**Plasmodium falciparum Uncharacterized protein (PF3D7_1143600)**

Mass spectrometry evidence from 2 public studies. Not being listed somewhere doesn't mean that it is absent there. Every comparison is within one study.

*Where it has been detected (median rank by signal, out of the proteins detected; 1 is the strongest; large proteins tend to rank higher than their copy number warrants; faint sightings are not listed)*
  cultured cells  rank 1400 of 4100 (1 study)
  stage V gametocytes  rank 1200 of 2300 (1 study)
  gametocytes  rank 2800 of 4300 (1 study)

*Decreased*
  Plasmodium falciparum gametocytes in cultured human red blood cells; GD1 knockout vs wild type, day 3: 1.7× (n=5)
  Plasmodium falciparum gametocytes in cultured human red blood cells; GD1 knockout vs wild type, day 5: 1.5× (n=5)
  Plasmodium falciparum IGP2 gametocytes in cultured human red blood cells; DPL deletion vs wild type, day 6: 1.6× (n=4)
  Plasmodium falciparum IGP2 gametocytes in cultured human red blood cells; DPL deletion vs wild type, day 12: 2.7× (n=4)